Danio rerio myo6b (Unconventional myosin-VI)

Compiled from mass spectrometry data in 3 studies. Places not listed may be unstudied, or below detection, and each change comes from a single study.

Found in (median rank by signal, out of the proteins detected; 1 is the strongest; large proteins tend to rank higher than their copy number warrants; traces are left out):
eye: no. 1300 of 2700 (1 study)
embryo: no. 3300 of 7700 (1 study)
liver: no. 3400 of 5200 (1 study)